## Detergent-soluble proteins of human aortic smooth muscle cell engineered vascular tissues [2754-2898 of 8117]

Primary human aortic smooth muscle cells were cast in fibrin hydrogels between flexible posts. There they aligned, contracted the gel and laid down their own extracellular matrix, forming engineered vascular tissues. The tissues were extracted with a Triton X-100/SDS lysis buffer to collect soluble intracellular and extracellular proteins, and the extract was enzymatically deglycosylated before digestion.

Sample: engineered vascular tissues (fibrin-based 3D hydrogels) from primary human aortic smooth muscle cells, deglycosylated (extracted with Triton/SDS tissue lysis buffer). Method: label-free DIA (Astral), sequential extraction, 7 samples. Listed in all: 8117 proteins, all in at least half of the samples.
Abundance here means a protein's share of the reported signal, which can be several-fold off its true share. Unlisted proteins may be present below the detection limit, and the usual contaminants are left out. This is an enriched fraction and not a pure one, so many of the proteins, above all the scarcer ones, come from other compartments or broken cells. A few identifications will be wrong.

| gene | protein id | name | amount (ppm) | annotated in |
| --- | --- | --- | --- | --- |
| MCU | Q8NE86 | Calcium uniporter protein, mitochondrial | 34 | mitochondrion |
| ZNF428 | Q96B54 | Zinc finger protein 428 | 34 |  |
| LAMA5 | O15230 | Laminin subunit alpha-5 | 34 | secreted and extracellular space |
| NDUFAF4 | Q9P032 | NADH dehydrogenase [ubiquinone] 1 alpha subcomplex assembly factor 4 | 34 | mitochondrion and membrane |
| C1GALT1 | Q9NS00 | Glycoprotein-N-acetylgalactosamine 3-beta-galactosyltransferase 1 | 34 | membrane |
| DCLK1 | O15075 | Serine/threonine-protein kinase DCLK1 | 34 |  |
| RNF13 | O43567 | E3 ubiquitin-protein ligase RNF13 | 34 | endoplasmic reticulum and late endosome membrane |
| KIF2A | O00139 | Kinesin-like protein KIF2A | 34 | cytoplasm and cytoskeleton |
| XPO7 | Q9UIA9 | Exportin-7 | 34 | cytoplasm and nucleus |
| WFS1 | O76024 | Wolframin | 34 | endoplasmic reticulum and cytoplasmic vesicle |
| DKK3 | Q9UBP4 | Dickkopf-related protein 3 | 34 | secreted |
| SLFN5 | Q08AF3 | Schlafen family member 5 | 34 |  |
| UBE2H | P62256 | Ubiquitin-conjugating enzyme E2 H | 34 |  |
| HBS1L | Q9Y450 | HBS1-like protein | 34 | cytoplasm |
| NRP2 | O60462 | Neuropilin-2 | 34 | membrane and secreted |
| TIMP3 | P35625 | Metalloproteinase inhibitor 3 | 34 | secreted and extracellular space |
| COG6 | Q9Y2V7 | Conserved oligomeric Golgi complex subunit 6 | 34 | Golgi |
| PRPSAP2 | O60256 | Phosphoribosyl pyrophosphate synthase-associated protein 2 | 34 |  |
| IRF3 | Q14653 | Interferon regulatory factor 3 | 34 | cytoplasm and nucleus |
| WNT5A | P41221 | Protein Wnt-5a | 34 | secreted and extracellular space |
| RPRD1B | Q9NQG5 | Regulation of nuclear pre-mRNA domain-containing protein 1B | 34 | nucleus |
| SDF2 | Q99470 | Stromal cell-derived factor 2 | 34 | secreted |
| ARHGDIB | P52566 | Rho GDP-dissociation inhibitor 2 | 34 | cytoplasm and cytosol |
| SPATS2L | Q9NUQ6 | SPATS2-like protein | 34 | cytoplasm and nucleus |
| FAM8A1 | Q9UBU6 | Protein FAM8A1 | 34 | membrane |
| MAP2K3 | P46734 | Dual specificity mitogen-activated protein kinase kinase 3 | 34 |  |
| HYI | Q5T013 | Putative hydroxypyruvate isomerase | 34 |  |
| MYBBP1A | Q9BQG0 | Myb-binding protein 1A | 34 | cytoplasm and nucleus |
| ASPSCR1 | Q9BZE9 | Tether containing UBX domain for GLUT4 | 34 | endomembrane system and endoplasmic reticulum |
| PEX19 | P40855 | Peroxisomal biogenesis factor 19 | 34 | cytoplasm and peroxisome |
| SPHK1 | Q9NYA1 | Sphingosine kinase 1 | 34 | cytoplasm and nucleus |
| OVCA2 | Q8WZ82 | Esterase OVCA2 | 34 |  |
| VAMP7 | P51809 | Vesicle-associated membrane protein 7 | 34 | cytoplasmic vesicle and secretory vesicle membrane |
| POLR2B | P30876 | DNA-directed RNA polymerase II subunit RPB2 | 34 | nucleus |
| MMAA | Q8IVH4 | Methylmalonic aciduria type A protein, mitochondrial | 34 | mitochondrion and cytoplasm |
| NDUFA4L2 | Q3SZ44 | NADH dehydrogenase [ubiquinone] 1 alpha subcomplex subunit 4-like 2 | 34 |  |
| GLRX5 | Q86SX6 | Glutaredoxin-related protein 5, mitochondrial | 34 | mitochondrion |
| CCDC12 | Q8WUD4 | Coiled-coil domain-containing protein 12 | 34 |  |
| SGTB | Q96EQ0 | Small glutamine-rich tetratricopeptide repeat-containing protein beta | 34 |  |
| GBP1 | P32455 | Guanylate-binding protein 1 | 34 | cytoplasmic vesicle membrane and Golgi |
| OXA1L | Q15070 | Mitochondrial inner membrane protein OXA1L | 34 | mitochondrion |
| SEMA4C | Q9C0C4 | Semaphorin-4C | 34 | postsynaptic density membrane and cytoplasmic vesicle |
| ASCC2 | Q9H1I8 | Activating signal cointegrator 1 complex subunit 2 | 34 | nucleus |
| DDAH1 | O94760 | N(G),N(G)-dimethylarginine dimethylaminohydrolase 1 | 33 |  |
| SMC3 | O97594 | Structural maintenance of chromosomes protein 3 | 33 | nucleus and chromosome |
| CDC5L | Q99459 | Cell division cycle 5-like protein | 33 | nucleus and cytoplasm |
| EIPR1 | Q53HC9 | EARP and GARP complex-interacting protein 1 | 33 | Golgi |
| WIPF1 | O43516 | WAS/WASL-interacting protein family member 1 | 33 | cytoplasmic vesicle and cytoplasm |
| TRIP12 | Q14669 | E3 ubiquitin-protein ligase TRIP12 | 33 | nucleus and nucleoplasm |
| PKN2 | Q16513 | Serine/threonine-protein kinase N2 | 33 | cytoplasm and nucleus |
| IRGQ | Q8WZA9 | Immunity-related GTPase family Q protein | 33 | lysosome and cytoplasmic vesicle |
| BCKDHB | P21953 | 2-oxoisovalerate dehydrogenase subunit beta, mitochondrial | 33 | mitochondrion |
| CALHM5 | Q8N5C1 | Calcium homeostasis modulator protein 5 | 33 | membrane |
| MRI1 | Q9BV20 | Methylthioribose-1-phosphate isomerase | 33 | nucleus and cytoplasm |
| NOP2 | P46087 | 28S rRNA (cytosine(4447)-C(5))-methyltransferase | 33 | nucleus and nucleolus |
| LRRC57 | Q8N9N7 | Leucine-rich repeat-containing protein 57 | 33 | membrane |
| NAXD | Q8IW45 | ATP-dependent (S)-NAD(P)H-hydrate dehydratase | 33 | mitochondrion |
| CDC42BPA | Q5VT25 | Serine/threonine-protein kinase MRCK alpha | 33 | cytoplasm and cell projection |
| BCS1L | Q9Y276 | Mitochondrial chaperone BCS1 | 33 | mitochondrion |
| ANO6 | Q4KMQ2 | Anoctamin-6 | 33 | cell membrane |
| DRAP1 | Q14919 | Dr1-associated corepressor | 33 | nucleus |
| CAVIN2 | O95810 | Caveolae-associated protein 2 | 33 | cytoplasm and cytosol |
| OSGEP | Q9NPF4 | tRNA N6-adenosine threonylcarbamoyltransferase | 33 | cytoplasm and nucleus |
| RPP30 | P78346 | Ribonuclease P protein subunit p30 | 33 | nucleus and nucleolus |
| BACC1 | Q8IXM2 | BPTF-associated chromatin complex component 1 | 33 | nucleus |
| FRMD8 | Q9BZ67 | FERM domain-containing protein 8 | 33 | cytoplasm and cytosol |
| VPS11 | Q9H270 | Vacuolar protein sorting-associated protein 11 homolog | 33 | endosome and late endosome membrane |
| SIRPA | P78324 | Tyrosine-protein phosphatase non-receptor type substrate 1 | 33 | membrane |
| PIP4K2C | Q8TBX8 | Phosphatidylinositol 5-phosphate 4-kinase type-2 gamma | 33 | endoplasmic reticulum and cytoplasm |
| NTMT1 | Q9BV86 | N-terminal Xaa-Pro-Lys N-methyltransferase 1 | 33 | nucleus |
| USE1 | Q9NZ43 | Vesicle transport protein USE1 | 33 | endoplasmic reticulum |
| SMAD5 | Q99717 | Mothers against decapentaplegic homolog 5 | 33 | cytoplasm and nucleus |
| PCYOX1L | Q8NBM8 | Prenylcysteine oxidase 1-like | 33 | secreted |
| DGLUCY | Q7Z3D6 | D-glutamate cyclase, mitochondrial | 33 | mitochondrion |
| LSM7 | Q9UK45 | U6 snRNA-associated Sm-like protein LSm7 | 33 | nucleus |
| FTO | Q9C0B1 | Alpha-ketoglutarate-dependent dioxygenase FTO | 33 | nucleus and cytoplasm |
| MOSPD2 | Q8NHP6 | Motile sperm domain-containing protein 2 | 33 | endoplasmic reticulum |
| WDR91 | A4D1P6 | WD repeat-containing protein 91 | 33 | early endosome membrane and late endosome membrane |
| ORMDL2 | Q53FV1 | ORM1-like protein 2 | 33 | endoplasmic reticulum |
| TRIM3 | O75382 | Tripartite motif-containing protein 3 | 33 | cytoplasm and early endosome |
| PIN4 | Q9Y237 | Peptidyl-prolyl cis-trans isomerase NIMA-interacting 4 | 33 | nucleus and nucleolus |
| GNE | Q9Y223 | Bifunctional UDP-N-acetylglucosamine 2-epimerase/N-acetylmannosamine kinase | 33 | cytoplasm and cytosol |
| HYPK | Q9NX55 | Huntingtin-interacting protein K | 33 | nucleus and cytoplasm |
| BLOC1S1 | P78537 | Biogenesis of lysosome-related organelles complex 1 subunit 1 | 33 | mitochondrion and cytoplasm |
| NADK2 | Q4G0N4 | NAD kinase 2, mitochondrial | 32 | mitochondrion |
| HSD11B1 | P28845 | 11-beta-hydroxysteroid dehydrogenase 1 | 32 | endoplasmic reticulum |
| LSM12 | Q0VCF9 | Protein LSM12 | 32 | cytoplasm |
| DCAF8 | Q5TAQ9 | DDB1- and CUL4-associated factor 8 | 32 | nucleus and cytoplasm |
| RFTN1 | Q14699 | Raftlin | 32 | cell membrane and cytoplasm |
| GTF2F2 | P13984 | General transcription factor IIF subunit 2 | 32 | nucleus |
| PNKP | Q96T60 | Bifunctional polynucleotide phosphatase/kinase | 32 | nucleus and chromosome |
| RABL6 | Q3YEC7 | Rab-like protein 6 | 32 | cytoplasm and nucleus |
| TFAM | Q00059 | Transcription factor A, mitochondrial | 32 | mitochondrion |
| RBPMS | Q93062 | RNA-binding protein with multiple splicing | 32 | nucleus and cytoplasm |
| PLD1 | Q13393 | Phospholipase D1 | 32 | cytoplasm and perinuclear region |
| MRPS15 | P82914 | Small ribosomal subunit protein uS15m | 32 | mitochondrion |
| RRP12 | Q5JTH9 | RRP12-like protein | 32 | nucleus and nucleolus |
| ARPP19 | P56211 | cAMP-regulated phosphoprotein 19 | 32 | cytoplasm |
| TRIP11 | Q15643 | Thyroid receptor-interacting protein 11 | 32 | Golgi and cytoplasm |
| SLC7A1 | P30825 | High affinity cationic amino acid transporter 1 | 32 | cell membrane |
| PSEN2 | P49810 | Presenilin-2 | 32 | endoplasmic reticulum and Golgi |
| TBK1 | Q9UHD2 | Serine/threonine-protein kinase TBK1 | 32 | cytoplasm |
| SLC25A10 | Q9UBX3 | Mitochondrial dicarboxylate carrier | 32 | mitochondrion |
| TMEM87B | Q96K49 | Transmembrane protein 87B | 32 | Golgi |
| STK3 | Q13188 | Serine/threonine-protein kinase 3 | 32 | cytoplasm and nucleus |
| TOMM34 | Q15785 | Mitochondrial import receptor subunit TOM34 | 32 | cytoplasm and mitochondrion |
| ACAP2 | Q15057 | Arf-GAP with coiled-coil, ANK repeat and PH domain-containing protein 2 | 32 | cell membrane and endosome membrane |
| HSP90AA4P | Q58FG1 | Putative heat shock protein HSP 90-alpha A4 | 32 | cytoplasm |
| PTPN9 | P43378 | Tyrosine-protein phosphatase non-receptor type 9 | 32 | cytoplasm |
| EPS8L2 | Q9H6S3 | Epidermal growth factor receptor kinase substrate 8-like protein 2 | 32 | cytoplasm and cell projection |
| ARFGAP1 | Q8N6T3 | ADP-ribosylation factor GTPase-activating protein 1 | 32 | cytoplasm and Golgi |
| LSM1 | O15116 | U6 snRNA-associated Sm-like protein LSm1 | 32 | cytoplasm and p-body |
| TMEM65 | Q6PI78 | Transmembrane protein 65 | 32 | cell membrane and mitochondrion |
| VPS18 | Q9P253 | Vacuolar protein sorting-associated protein 18 homolog | 32 | late endosome membrane and lysosome |
| MCAM | P43121 | Cell surface glycoprotein MUC18 | 32 | membrane |
| TBCE | Q15813 | Tubulin-specific chaperone E | 32 | cytoplasm and cytoskeleton |
| TCEA1 | P23193 | Transcription elongation factor A protein 1 | 32 | nucleus |
| RAB4B | P61018 | Ras-related protein Rab-4B | 32 | cell membrane and early endosome membrane |
| CCZ1B/CCZ1 | P86790 | Vacuolar fusion protein CCZ1 homolog B | 32 | lysosome |
| TMEM50A | O95807 | Transmembrane protein 50A | 32 | membrane |
| CFAP20 | Q9Y6A4 | Cilia- and flagella-associated protein 20 | 32 | nucleus and cytoplasm |
| SETD7 | Q8WTS6 | Histone-lysine N-methyltransferase SETD7 | 32 | nucleus and chromosome |
| GPR108 | Q9NPR9 | Protein GPR108 | 32 | Golgi |
| GOSR1 | O95249 | Golgi SNAP receptor complex member 1 | 32 | Golgi |
| OXR1 | Q8N573 | Oxidation resistance protein 1 | 32 | mitochondrion |
| IKBKB | O14920 | Inhibitor of nuclear factor kappa-B kinase subunit beta | 32 | cytoplasm and nucleus |
| FBXO22 | Q8NEZ5 | F-box only protein 22 | 32 | cytoplasm and nucleus |
| EIF2B1 | Q14232 | Translation initiation factor eIF2B subunit alpha | 32 | cytoplasm and cytosol |
| GNG5 | P63217 | Guanine nucleotide-binding protein G(I)/G(S)/G(O) subunit gamma-5 | 32 | cell membrane |
| PPOX | P50336 | Protoporphyrinogen oxidase | 32 | mitochondrion |
| GAK | O14976 | Cyclin-G-associated kinase | 32 | cytoplasm and perinuclear region |
| SCAF4 | O95104 | SR-related and CTD-associated factor 4 | 32 | nucleus |
| LRCH3 | Q96II8 | DISP complex protein LRCH3 | 32 | cytoplasm |
| EPN2 | O95208 | Epsin-2 | 32 | cytoplasm and cytoplasmic vesicle |
| WIPI2 | Q9Y4P8 | WD repeat domain phosphoinositide-interacting protein 2 | 32 | preautophagosomal structure membrane |
| SQLE | Q14534 | Squalene monooxygenase | 32 | microsome membrane and endoplasmic reticulum |
| CAMK1 | Q14012 | Calcium/calmodulin-dependent protein kinase type 1 | 32 | cytoplasm and nucleus |
| ADAM17 | P78536 | Disintegrin and metalloproteinase domain-containing protein 17 | 32 | cell membrane |
| AUP1 | Q9Y679 | Lipid droplet-regulating VLDL assembly factor AUP1 | 32 | endoplasmic reticulum and lipid droplet |
| OCRL | Q01968 | Inositol polyphosphate 5-phosphatase OCRL | 31 | cytoplasmic vesicle and phagosome membrane |
| CSTF2T | Q9H0L4 | Cleavage stimulation factor subunit 2 tau variant | 31 | nucleus |
| NEU1 | Q99519 | Sialidase-1 | 31 | lysosome and cell membrane |
| INPP1 | P49441 | Inositol polyphosphate 1-phosphatase | 31 |  |
| SF3B4 | Q15427 | Splicing factor 3B subunit 4 | 31 | nucleus |
| SRRM1 | Q8IYB3 | Serine/arginine repetitive matrix protein 1 | 31 | nucleus |